RIKEN cDNA 2700097O09 gene (2700097O09Rik) in Mus musculus [Q6PGK3]

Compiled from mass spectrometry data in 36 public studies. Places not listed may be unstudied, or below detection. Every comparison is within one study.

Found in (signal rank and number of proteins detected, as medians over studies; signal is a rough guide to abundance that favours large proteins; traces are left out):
• IMG microglial cells: #2100 of 7300 (1 study)
• MH22a cells: #2200 of 6300 (1 study)
• reticulocytes: #1800 of 2700 (1 study)
• embryonic stem cells: #2900 of 6100 (6 studies, 870 to 4200)
• gastruloids: #3000 of 5000 (1 study)
• kidney glomerulus: #4100 of 8800 (1 study)
• CGR8 cells: #3600 of 6000 (1 study)
• spinal cord neural stem cells: #3600 of 5400 (1 study)
• lymph node T cells: #4200 of 7000 (1 study)
• somites: #4400 of 7500 (1 study)
• pluripotent stem cells: #4300 of 7000 (1 study)
• posterior presomitic mesoderm: #4500 of 7400 (1 study)
• C2C12 cells: #4400 of 7200 (1 study)
• CD4+ T cells: #4600 of 7600 (2 studies, 4200 to 4900)
• CD8+ T cells: #4700 of 7700 (3 studies, 2900 to 5200)
• anterior presomitic mesoderm: #4700 of 7500 (1 study)
• embryonic fibroblasts: #4800 of 7700 (1 study)
• spinal cord stem cell cultures: #4800 of 7700 (1 study)
• kidney: #4600 of 6800 (1 study)
• blood progenitor cells: #5300 of 8300 (1 study)
• liver: #5100 of 7400 (2 studies)

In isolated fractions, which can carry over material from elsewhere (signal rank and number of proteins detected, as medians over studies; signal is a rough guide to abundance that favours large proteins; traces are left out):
• stem cells, chromatin: #850 of 4300 (1 study)

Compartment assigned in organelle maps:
• cytoplasm: liver

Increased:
• CD8+ T cells from wild-type mice; CD3/CD28 stimulation for 48 h vs not stimulated, Foxk1 knockout: 2.9× (n=4)
• mouse embryonic fibroblasts and early iPSC colonies during reprogramming with Yamanaka factors; day 3 vs day 0 of reprogramming, wild-type: 2.1× (n=3)
• mouse E14Tg2a embryonic stem cells; serum/LIF steady state vs 2iL ground state: 1.7× (n=3)
• pancreas of mice; Navitoclax vs vehicle in cerulein-induced acute pancreatitis: quantified only in AP + Navitoclax (n=6)

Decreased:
• mouse embryonic fibroblasts and early iPSC colonies during reprogramming with Yamanaka factors; CYLD-deficient vs wild-type, day 3 of reprogramming: 3.2× (n=3)
• mouse embryonic fibroblasts and early iPSC colonies during reprogramming with Yamanaka factors; CYLD-deficient vs wild-type, day 4 of reprogramming: 1.7× (n=3)
• NP-40 soluble fraction of left ventricles of 14-17 week old mice; Rbm20 P635L knock-in vs wild type: 1.5× (n=6)
• NP-40 soluble fraction of left ventricles of 14-17 week old mice; Rbm20 R636Q knock-in vs wild type: 1.5× (n=6)
• oocyte-like cells (mini-oocytes) induced in culture from mouse embryonic stem cells vs fully grown oocytes collected from ovaries of mice; 8F mini-oocytes (day 21) vs in vivo fully grown oocytes: quantified only in In vivo oocytes (n=3)
• spleen of C57BL/6J mice; 4 weeks vs 1 week of age: 1.8× (n=10)